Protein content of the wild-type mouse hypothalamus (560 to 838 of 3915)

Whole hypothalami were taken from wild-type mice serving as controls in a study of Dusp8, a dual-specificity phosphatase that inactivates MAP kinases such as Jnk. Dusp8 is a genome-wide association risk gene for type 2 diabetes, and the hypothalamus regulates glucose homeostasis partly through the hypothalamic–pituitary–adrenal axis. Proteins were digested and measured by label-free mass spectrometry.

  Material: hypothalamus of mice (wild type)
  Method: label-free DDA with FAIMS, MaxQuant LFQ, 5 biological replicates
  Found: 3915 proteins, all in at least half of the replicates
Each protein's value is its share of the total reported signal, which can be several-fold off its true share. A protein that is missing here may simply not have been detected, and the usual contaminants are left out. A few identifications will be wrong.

  Clip2, CAP-Gly domain-containing linker protein 2 [Q9Z0H8]; 0.022%
  Sfxn3, Sideroflexin-3 [Q91V61]; 0.022%
  Nipsnap2, Protein NipSnap homolog 2 [O55126]; 0.022%
  Clasp2, CLIP-associating protein 2 [Q8BRT1]; 0.022%
  Uqcrq, Cytochrome b-c1 complex subunit 8 [Q9CQ69]; 0.022%
  Sncg, Gamma-synuclein [Q9Z0F7]; 0.022%
  Bcat1, Branched-chain-amino-acid aminotransferase, cytosolic [P24288]; 0.022%
  Rplp2, Large ribosomal subunit protein P2 [P99027]; 0.022%
  Slc6a1, Sodium- and chloride-dependent GABA transporter 1 [P31648]; 0.022%
  Ap3b2, AP-3 complex subunit beta-2 [Q9JME5]; 0.022%
  Slc2a3, Solute carrier family 2, facilitated glucose transporter member 3 [P32037]; 0.022%
  H1-4, Histone H1.4 [P43274]; 0.022%
  Cldn11, Claudin-11 [Q60771]; 0.022%
  Lancl1, Glutathione S-transferase LANCL1 [O89112]; 0.022%
  Nipsnap1, Protein NipSnap homolog 1 [O55125]; 0.022%
  Psat1, Phosphoserine aminotransferase [Q99K85]; 0.022%
  Rps12, Small ribosomal subunit protein eS12 [P63323]; 0.022%
  Ndufb7, NADH dehydrogenase [ubiquinone] 1 beta subcomplex subunit 7 [Q9CR61]; 0.022%
  Nsfl1c, NSFL1 cofactor p47 [Q9CZ44]; 0.022%
  Ftl1, Ferritin light chain 1 [P29391]; 0.022%
  Ass1, Argininosuccinate synthase [P16460]; 0.022%
  Auh, Methylglutaconyl-CoA hydratase, mitochondrial [Q9JLZ3]; 0.022%
  Iars2, Isoleucine--tRNA ligase, mitochondrial [Q8BIJ6]; 0.021%
  Ppp2r2a, Serine/threonine-protein phosphatase 2A 55 kDa regulatory subunit B alpha isoform [Q6P1F6]; 0.021%
  Pea15, Astrocytic phosphoprotein PEA-15 [Q62048]; 0.021%
  Pcbp2, Poly(rC)-binding protein 2 [Q61990]; 0.021%
  Hnrnpr, Heterogeneous nuclear ribonucleoprotein Q [Q8VHM5]; 0.021%
  Acsbg1, Long-chain-fatty-acid--CoA ligase ACSBG1 [Q99PU5]; 0.021%
  Rpsa, Small ribosomal subunit protein uS2 [P14206]; 0.021%
  Gphn, Gephyrin [Q8BUV3]; 0.021%
  Sars1, Serine--tRNA ligase, cytoplasmic [P26638]; 0.021%
  Palm, Paralemmin-1 [Q9Z0P4]; 0.021%
  Atp5mg, ATP synthase F(0) complex subunit g, mitochondrial [Q9CPQ8]; 0.021%
  Ptprn, Receptor-type tyrosine-protein phosphatase-like N [Q60673]; 0.021%
  Ank3, Ankyrin-3 [G5E8K5]; 0.021%
  Ctbp1, C-terminal-binding protein 1 [O88712]; 0.021%
  Acot13, Acyl-coenzyme A thioesterase 13 [Q9CQR4]; 0.021%
  Ndufs4, NADH dehydrogenase [ubiquinone] iron-sulfur protein 4, mitochondrial [Q9CXZ1]; 0.021%
  Ctsb, Cathepsin B [P10605]; 0.021%
  Gsta4, Glutathione S-transferase A4 [P24472]; 0.021%
  Npm1, Nucleophosmin [Q61937]; 0.021%
  Cadm1, Cell adhesion molecule 1 [Q8R5M8]; 0.02%
  Rdx, Radixin [P26043]; 0.02%
  Rpl12, Large ribosomal subunit protein uL11 [P35979]; 0.02%
  Tmod2, Tropomodulin-2 [Q9JKK7]; 0.02%
  Rpl7a, Large ribosomal subunit protein eL8 [P12970]; 0.02%
  Ndufs5, NADH dehydrogenase [ubiquinone] iron-sulfur protein 5 [Q99LY9]; 0.02%
  Pals2, Protein PALS2 [Q9JLB0]; 0.02%
  Rpl10a, Large ribosomal subunit protein uL1 [P53026]; 0.02%
  Arpc5l, Actin-related protein 2/3 complex subunit 5-like protein [Q9D898]; 0.02%
  Actr1a, Alpha-centractin [P61164]; 0.02%
  Sfxn1, Sideroflexin-1 [Q99JR1]; 0.02%
  Lgi1, Leucine-rich glioma-inactivated protein 1 [Q9JIA1]; 0.02%
  Mtcl3, Microtubule cross-linking factor 3 [Q6NZL0]; 0.02%
  Negr1, Neuronal growth regulator 1 [Q80Z24]; 0.02%
  Tst, Thiosulfate sulfurtransferase [P52196]; 0.02%
  Pfn1, Profilin-1 [P62962]; 0.02%
  Hadhb, Trifunctional enzyme subunit beta, mitochondrial [Q99JY0]; 0.02%
  Cab39, Calcium-binding protein 39 [Q06138]; 0.02%
  Ndufv3, NADH:ubiquinone oxidoreductase core subunit V3 [Q3U422]; 0.019%
  Hnrnpm, Heterogeneous nuclear ribonucleoprotein M [Q9D0E1]; 0.019%
  Ndufa2, NADH dehydrogenase [ubiquinone] 1 alpha subcomplex subunit 2 [Q9CQ75]; 0.019%
  Atl1, Atlastin-1 [Q8BH66]; 0.019%
  Rock2, Rho-associated protein kinase [F8VPK5]; 0.019%
  Vamp2/Vamp3, Vesicle-associated membrane protein 2 [P63044]; 0.019%
  Nrcam, Neuronal cell adhesion molecule [Q810U4]; 0.019%
  Slc8a2, Sodium/calcium exchanger 2 [Q8K596]; 0.019%
  Atp2b3, Calcium-transporting ATPase [A2ALL9]; 0.019%
  Rac1/Rac2, Ras-related C3 botulinum toxin substrate 1 [P63001]; 0.019%
  Lancl2, LanC-like protein 2 [Q9JJK2]; 0.019%
  Cttn, Src substrate cortactin [Q60598]; 0.019%
  Map4, Microtubule-associated protein 4 [P27546]; 0.019%
  Omg, Oligodendrocyte-myelin glycoprotein [Q63912]; 0.019%
  Tppp3, Tubulin polymerization-promoting protein family member 3 [Q9CRB6]; 0.019%
  Cops4, COP9 signalosome complex subunit 4 [O88544]; 0.019%
  Selenbp1/Selenbp2, Methanethiol oxidase [P17563]; 0.019%
  Dnaja2, DnaJ homolog subfamily A member 2 [Q9QYJ0]; 0.019%
  Sv2b, Synaptic vesicle glycoprotein 2B [Q8BG39]; 0.019%
  Lmnb1, Lamin-B1 [P14733]; 0.019%
  Cmpk1, UMP-CMP kinase [Q9DBP5]; 0.019%
  Pak1, Serine/threonine-protein kinase PAK 1 [O88643]; 0.019%
  Maoa, Amine oxidase [flavin-containing] A [Q64133]; 0.019%
  Gad1, Glutamate decarboxylase 1 [P48318]; 0.019%
  Gsk3b, Glycogen synthase kinase-3 beta [Q9WV60]; 0.019%
  Cntnap2, Contactin-associated protein-like 2 [Q9CPW0]; 0.019%
  Necap1, Adaptin ear-binding coat-associated protein 1 [Q9CR95]; 0.019%
  Opcml, Opioid binding protein/cell adhesion molecule-like [Q6DFY2]; 0.019%
  Pip4k2b, Phosphatidylinositol 5-phosphate 4-kinase type-2 beta [Q80XI4]; 0.019%
  Usp14, Ubiquitin carboxyl-terminal hydrolase 14 [Q9JMA1]; 0.018%
  Ndufb9, NADH dehydrogenase [ubiquinone] 1 beta subcomplex subunit 9 [Q9CQJ8]; 0.018%
  Uqcr10, Cytochrome b-c1 complex subunit 9 [Q8R1I1]; 0.018%
  Samm50, Sorting and assembly machinery component 50 homolog [Q8BGH2]; 0.018%
  Pafah1b1, Platelet-activating factor acetylhydrolase IB subunit beta [P63005]; 0.018%
  Rps5, Small ribosomal subunit protein uS7 [P97461]; 0.018%
  Gna13, Guanine nucleotide-binding protein subunit alpha-13 [P27601]; 0.018%
  Sccpdh, Saccharopine dehydrogenase-like oxidoreductase [Q8R127]; 0.018%
  Vcl, Vinculin [Q64727]; 0.018%
  Letm1, Mitochondrial proton/calcium exchanger protein [Q9Z2I0]; 0.018%
  Ncam2, Neural cell adhesion molecule 2 [O35136]; 0.018%
  Cadm2, Cell adhesion molecule 2 [Q8BLQ9]; 0.018%
  Cycs, Cytochrome c, somatic [P62897]; 0.018%
  Hagh, Hydroxyacylglutathione hydrolase, mitochondrial [Q99KB8]; 0.018%
  Kif2a, Kinesin-like protein KIF2A [P28740]; 0.018%
  Syngr3, Synaptogyrin-3 [Q8R191]; 0.018%
  Gdap1l1, Ganglioside-induced differentiation-associated protein 1-like 1 [Q8VE33]; 0.018%
  Rps20, Small ribosomal subunit protein uS10 [P60867]; 0.017%
  Dmtn, Dematin [Q9WV69]; 0.017%
  Ppp2r5e, Serine/threonine-protein phosphatase 2A 56 kDa regulatory subunit epsilon isoform [Q61151]; 0.017%
  Ap3d1, AP-3 complex subunit delta-1 [O54774]; 0.017%
  Serpina1b, Alpha-1-antitrypsin 1-2 [P22599]; 0.017%
  Rab5c, Ras-related protein Rab-5C [P35278]; 0.017%
  Gpm6b, Neuronal membrane glycoprotein M6-b [P35803]; 0.017%
  Cend1, Cell cycle exit and neuronal differentiation protein 1 [Q9JKC6]; 0.017%
  Dclk1, Serine/threonine-protein kinase DCLK1 [Q9JLM8]; 0.017%
  Slc8a1, Sodium/calcium exchanger 1 [P70414]; 0.017%
  Myh14, Myosin-14 [Q6URW6]; 0.017%
  Itih3, Inter-alpha-trypsin inhibitor heavy chain H3 [Q61704]; 0.017%
  Txnl1, Thioredoxin-like protein 1 [Q8CDN6]; 0.017%
  Oat, Ornithine aminotransferase, mitochondrial [P29758]; 0.017%
  Ndufa6, NADH dehydrogenase [ubiquinone] 1 alpha subcomplex subunit 6 [Q9CQZ5]; 0.017%
  Psmb6, Proteasome subunit beta type-6 [Q60692]; 0.017%
  Ak4, Adenylate kinase 4, mitochondrial [Q9WUR9]; 0.017%
  Lap3, Cytosol aminopeptidase [Q9CPY7]; 0.017%
  Gng2, Guanine nucleotide-binding protein G(I)/G(S)/G(O) subunit gamma-2 [P63213]; 0.017%
  Lypla2, Acyl-protein thioesterase 2 [Q9WTL7]; 0.017%
  Tuba1b, Tubulin alpha-1B chain [P05213]; 0.017%, seen in 4 of 5
  Ddx1, ATP-dependent RNA helicase DDX1 [Q91VR5]; 0.017%
  Sparcl1, SPARC-like protein 1 [P70663]; 0.017%
  Pi4ka, Phosphatidylinositol 4-kinase alpha [E9Q3L2]; 0.017%
  Myh9, Myosin-9 [Q8VDD5]; 0.017%
  Wdr7, WD repeat-containing protein 7 [Q920I9]; 0.017%
  Nf1, Neurofibromin [Q04690]; 0.017%
  Ndufv2, NADH dehydrogenase [ubiquinone] flavoprotein 2, mitochondrial [Q9D6J6]; 0.017%
  Cpne6, Copine-6 [Q9Z140]; 0.017%
  Appl1, DCC-interacting protein 13-alpha [Q8K3H0]; 0.016%
  Psip1, PC4 and SFRS1-interacting protein [Q99JF8]; 0.016%
  Mobp, Myelin-associated oligodendrocyte basic protein [Q9D2P8]; 0.016%
  Lrpprc, Leucine-rich PPR motif-containing protein, mitochondrial [Q6PB66]; 0.016%
  Ntm, Neurotrimin [Q99PJ0]; 0.016%
  Pgd, 6-phosphogluconate dehydrogenase, decarboxylating [Q9DCD0]; 0.016%
  Arhgap1, Rho GTPase-activating protein 1 [Q5FWK3]; 0.016%
  Wars1, Tryptophan--tRNA ligase, cytoplasmic [P32921]; 0.016%
  Spr, Sepiapterin reductase [Q64105]; 0.016%
  Rpl4, Large ribosomal subunit protein uL4 [Q9D8E6]; 0.016%
  Sfpq, Splicing factor, proline- and glutamine-rich [Q8VIJ6]; 0.016%
  Iqsec1, IQ motif and SEC7 domain-containing protein 1 [Q8R0S2]; 0.016%
  Isyna1, Inositol-3-phosphate synthase 1 [Q9JHU9]; 0.016%
  Psmd11, 26S proteasome non-ATPase regulatory subunit 11 [Q8BG32]; 0.016%
  Psmc2, 26S proteasome regulatory subunit 7 [P46471]; 0.016%
  Psmd13, 26S proteasome non-ATPase regulatory subunit 13 [Q9WVJ2]; 0.016%
  Actr2, Actin-related protein 2 [P61161]; 0.016%
  Snx1, Sorting nexin-1 [Q9WV80]; 0.016%
  Atp2b4, Plasma membrane calcium-transporting ATPase 4 [Q6Q477]; 0.016%
  Rab35, Ras-related protein Rab-35 [Q6PHN9]; 0.016%
  Por, NADPH--cytochrome P450 reductase [P37040]; 0.016%
  Rps19, Small ribosomal subunit protein eS19 [Q9CZX8]; 0.016%
  Stx1a, Syntaxin-1A [O35526]; 0.016%
  Aak1, AP2-associated protein kinase 1 [Q3UHJ0]; 0.016%
  Sgta, Small glutamine-rich tetratricopeptide repeat-containing protein alpha [Q8BJU0]; 0.016%
  Pdhx, Pyruvate dehydrogenase protein X component, mitochondrial [Q8BKZ9]; 0.016%
  Impa1, Inositol monophosphatase 1 [O55023]; 0.016%
  Khsrp, Far upstream element-binding protein 2 [Q3U0V1]; 0.016%
  Hyou1, Hypoxia up-regulated protein 1 [Q9JKR6]; 0.016%
  Ndufc2, NADH dehydrogenase [ubiquinone] 1 subunit C2 [Q9CQ54]; 0.016%
  Rps4x, Small ribosomal subunit protein eS4 [P62702]; 0.016%
  Rpn1, Dolichyl-diphosphooligosaccharide--protein glycosyltransferase subunit 1 [Q91YQ5]; 0.016%
  Gaa, Lysosomal alpha-glucosidase [P70699]; 0.015%
  Prkcg, Protein kinase C gamma type [P63318]; 0.015%
  Ptpn11, Tyrosine-protein phosphatase non-receptor type 11 [P35235]; 0.015%
  Mapre2, Microtubule-associated protein RP/EB family member 2 [Q8R001]; 0.015%
  Rida, 2-iminobutanoate/2-iminopropanoate deaminase [P52760]; 0.015%
  Kif1a, Kinesin-like protein KIF1A [P33173]; 0.015%
  Wdr37, WD repeat-containing protein 37 [Q8CBE3]; 0.015%
  Dync1li1, Cytoplasmic dynein 1 light intermediate chain 1 [Q8R1Q8]; 0.015%
  Pfn2, Profilin-2 [Q9JJV2]; 0.015%
  Rps3, Small ribosomal subunit protein uS3 [P62908]; 0.015%
  Cadm4, Cell adhesion molecule 4 [Q8R464]; 0.015%
  Echs1, Enoyl-CoA hydratase, mitochondrial [Q8BH95]; 0.015%
  Rpl6, Large ribosomal subunit protein eL6 [P47911]; 0.015%
  Mtch2, Mitochondrial carrier homolog 2 [Q791V5]; 0.015%
  Scamp1, Secretory carrier-associated membrane protein 1 [Q8K021]; 0.015%
  Ndufa5, NADH dehydrogenase [ubiquinone] 1 alpha subcomplex subunit 5 [Q9CPP6]; 0.015%
  Ppa2, Inorganic pyrophosphatase 2, mitochondrial [Q91VM9]; 0.015%
  Pip5k1c, Phosphatidylinositol 4-phosphate 5-kinase type-1 gamma [O70161]; 0.015%
  Rpl3, Large ribosomal subunit protein uL3 [P27659]; 0.015%
  Reep5, Receptor expression-enhancing protein 5 [Q60870]; 0.015%
  Acaa2, 3-ketoacyl-CoA thiolase, mitochondrial [Q8BWT1]; 0.015%
  Arl3, ADP-ribosylation factor-like protein 3 [Q9WUL7]; 0.015%
  Dars1, Aspartate--tRNA ligase, cytoplasmic [Q922B2]; 0.015%
  Pam, Peptidyl-glycine alpha-amidating monooxygenase [P97467]; 0.015%
  Ddb1, DNA damage-binding protein 1 [Q3U1J4]; 0.015%
  Syt2, Synaptotagmin-2 [P46097]; 0.015%
  Psmb5, Proteasome subunit beta type-5 [O55234]; 0.015%
  Rack1, Small ribosomal subunit protein RACK1 [P68040]; 0.015%
  Slc1a4, Neutral amino acid transporter A [O35874]; 0.015%
  Mecp2, Methyl-CpG-binding protein 2 [Q9Z2D6]; 0.015%
  Rasgrf2, Ras-specific guanine nucleotide-releasing factor 2 [P70392]; 0.015%
  Capn2, Calpain-2 catalytic subunit [O08529]; 0.014%
  Ndufa8, NADH dehydrogenase [ubiquinone] 1 alpha subcomplex subunit 8 [Q9DCJ5]; 0.014%
  Stmn1, Stathmin [P54227]; 0.014%
  Lonp1, Lon protease homolog, mitochondrial [Q8CGK3]; 0.014%
  Eci1, Enoyl-CoA delta isomerase 1, mitochondrial [P42125]; 0.014%
  Rap2b, Ras-related protein Rap-2b [P61226]; 0.014%
  Adh5, Alcohol dehydrogenase class-3 [P28474]; 0.014%
  Nt5c, 5'(3')-deoxyribonucleotidase, cytosolic type [Q9JM14]; 0.014%
  Psmd1, 26S proteasome non-ATPase regulatory subunit 1 [Q3TXS7]; 0.014%
  Ermn, Ermin [Q5EBJ4]; 0.014%
  Bphl, Serine hydrolase BPHL [Q8R164]; 0.014%
  Hmgb1, High mobility group protein B1 [P63158]; 0.014%
  Stx12, Syntaxin-12 [Q9ER00]; 0.014%
  G3bp2, Ras GTPase-activating protein-binding protein 2 [P97379]; 0.014%
  Rps2, Small ribosomal subunit protein uS5 [P25444]; 0.014%
  Snap47, Synaptosomal-associated protein 47 [Q8R570]; 0.014%
  Ppme1, Protein phosphatase methylesterase 1 [Q8BVQ5]; 0.014%
  Vps26b, Vacuolar protein sorting-associated protein 26B [Q8C0E2]; 0.014%
  Prpf19, Pre-mRNA-processing factor 19 [Q99KP6]; 0.014%
  Ppfia3, Liprin-alpha-3 [P60469]; 0.014%
  Dstn, Destrin [Q9R0P5]; 0.014%
  Gart, Trifunctional purine biosynthetic protein adenosine-3 [Q64737]; 0.014%
  Pacs1, Phosphofurin acidic cluster sorting protein 1 [Q8K212]; 0.014%
  Fam171a2, Protein FAM171A2 [A2A699]; 0.014%
  Hmox2, Heme oxygenase 2 [O70252]; 0.014%
  Ppp5c, Serine/threonine-protein phosphatase 5 [Q60676]; 0.014%
  Fabp3, Fatty acid-binding protein, heart [P11404]; 0.014%
  Pdia6, Protein disulfide-isomerase A6 [Q922R8]; 0.014%
  Cd200, OX-2 membrane glycoprotein [O54901]; 0.014%
  Slc6a9, Sodium- and chloride-dependent glycine transporter 1 [P28571]; 0.014%
  Prdx4, Peroxiredoxin-4 [O08807]; 0.014%
  Plcb1, 1-phosphatidylinositol 4,5-bisphosphate phosphodiesterase beta-1 [Q9Z1B3]; 0.014%
  Mmut, Methylmalonyl-CoA mutase, mitochondrial [P16332]; 0.014%
  Rars1, Arginine--tRNA ligase, cytoplasmic [Q9D0I9]; 0.014%
  Rabggta, Geranylgeranyl transferase type-2 subunit alpha [Q9JHK4]; 0.014%
  Coro1c, Coronin-1C [Q9WUM4]; 0.014%
  Snx4, Sorting nexin-4 [Q91YJ2]; 0.014%
  Ctnnd2, Catenin delta 2 [E9QKH8]; 0.014%
  St13, Hsc70-interacting protein [Q99L47]; 0.014%
  Dtna, Dystrobrevin alpha [Q9D2N4]; 0.014%
  Ddx39b/Ddx39a, Spliceosome RNA helicase Ddx39b [Q9Z1N5]; 0.014%
  Atp6v1g2, V-type proton ATPase subunit G 2 [Q9WTT4]; 0.013%
  Rab3c, Ras-related protein Rab-3C [P62823]; 0.013%
  Akap12, A-kinase anchor protein 12 [Q9WTQ5]; 0.013%
  Pcca, Propionyl-CoA carboxylase alpha chain, mitochondrial [Q91ZA3]; 0.013%
  Camk2g, Calcium/calmodulin-dependent protein kinase type II subunit gamma [Q923T9]; 0.013%
  Itsn1, Intersectin-1 [Q9Z0R4]; 0.013%
  Sptb, Spectrin beta chain, erythrocytic [P15508]; 0.013%
  Hspg2, Basement membrane-specific heparan sulfate proteoglycan core protein [Q05793]; 0.013%
  Fkbp2, Peptidyl-prolyl cis-trans isomerase FKBP2 [P45878]; 0.013%
  Tpp2, Tripeptidyl-peptidase 2 [Q64514]; 0.013%
  Grb2, Growth factor receptor-bound protein 2 [Q60631]; 0.013%
  Trim28, Transcription intermediary factor 1-beta [Q62318]; 0.013%
  Scg5, Neuroendocrine protein 7B2 [P12961]; 0.013%
  Psmc1, 26S proteasome regulatory subunit 4 [P62192]; 0.013%
  Ipo5, Importin-5 [Q8BKC5]; 0.013%
  Myl6, Myosin light polypeptide 6 [Q60605]; 0.013%
  Clu, Clusterin [Q06890]; 0.013%
  Lrpap1, Alpha-2-macroglobulin receptor-associated protein [P55302]; 0.013%
  Add3, Gamma-adducin [Q9QYB5]; 0.013%
  Arpc1a, Actin-related protein 2/3 complex subunit 1A [Q9R0Q6]; 0.013%
  Hsd17b4, Peroxisomal multifunctional enzyme type 2 [P51660]; 0.013%
  Sptbn4, Spectrin beta chain [Q91ZE6]; 0.013%
  Psma7/Psma8, Proteasome subunit alpha type-7 [Q9Z2U0]; 0.013%
  Rps6ka2, Ribosomal protein S6 kinase alpha-2 [Q9WUT3]; 0.013%
  Rhob, Rho-related GTP-binding protein RhoB [P62746]; 0.013%
  Fxyd6, FXYD domain-containing ion transport regulator 6 [Q9D164]; 0.013%
  Tsn, Translin [Q62348]; 0.013%
  Coro1a, Coronin-1A [O89053]; 0.013%
  Rps10, Small ribosomal subunit protein eS10 [P63325]; 0.013%
  Slc2a1, Solute carrier family 2, facilitated glucose transporter member 1 [P17809]; 0.013%
  Nap1l4, Nucleosome assembly protein 1-like 4 [Q78ZA7]; 0.013%
  Pls3, Plastin-3 [Q99K51]; 0.013%
  Erc2, ERC protein 2 [Q6PH08]; 0.013%
  Pfkl, ATP-dependent 6-phosphofructokinase, liver type [P12382]; 0.013%
  Rpl23a, Large ribosomal subunit protein uL23 [P62751]; 0.013%
  Phf24, PHD finger protein 24 [Q80TL4]; 0.013%
  Rps25, Small ribosomal subunit protein eS25 [P62852]; 0.013%
  Chordc1, Cysteine and histidine-rich domain-containing protein 1 [Q9D1P4]; 0.013%
  Syngr1, Synaptogyrin-1 [O55100]; 0.013%
  Rgs7, Regulator of G-protein signaling 7 [O54829]; 0.013%
  Mapk3, Mitogen-activated protein kinase 3 [Q63844]; 0.013%